## Staphylococcus aureus rpmE2 Large ribosomal subunit protein bL31B

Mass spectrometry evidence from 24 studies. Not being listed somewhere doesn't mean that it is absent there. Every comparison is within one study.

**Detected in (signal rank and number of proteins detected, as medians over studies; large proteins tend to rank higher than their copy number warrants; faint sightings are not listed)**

cultured cells: rank 190 of 1300 (21 studies, middle half 110 to 310)

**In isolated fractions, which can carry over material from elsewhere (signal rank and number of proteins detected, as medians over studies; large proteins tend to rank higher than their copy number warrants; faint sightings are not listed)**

cultured cells, culture medium: rank 140 of 1100 (2 studies, 92 to 180)

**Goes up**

nanopillar surface NW-850-5 vs smooth titanium control surface — Staphylococcus aureus Newman cells recovered from titanium discs after 24 h — 3.4× (n=3)
monensin-resistant mutant 4 vs susceptible parent strain — Staphylococcus aureus USA300 JE2 strains grown in Mueller-Hinton broth — 1.5× (n=2)

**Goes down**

sorafenib (1.5 µM) vs DMSO — culture supernatant of Staphylococcus aureus NCTC 8325 cells — 3× (n=4)
crizotinib (0.5x MIC, 2 h) vs untreated — S. aureus Newman cultured in TSB — 1.7× (n=3)
A549 cell infection environment vs TSB medium — ciprofloxacin-resistant Staphylococcus aureus (strain NCTC 8325 background) — 2.8× (n=3)
A549 cell infection environment vs TSB medium — ciprofloxacin-sensitive Staphylococcus aureus (strain NCTC 8325 background) — 3.5× (n=3)
cefazolin (16 µg/mL) vs untreated — Staphylococcus aureus USA300 JE2 cultures in BHI broth — 2.1× (n=3)
growth on bovine serum vs growth on BHI — Staphylococcus aureus JE2 (MRSA) cultures grown on agar — 3.4× (n=5)
growth in milk vs growth on BHI — Staphylococcus aureus JE2 (MRSA) cultures grown on agar — 17× (n=5)
growth in milk vs growth on bovine serum — Staphylococcus aureus JE2 (MRSA) cultures grown on agar — 4.7× (n=5)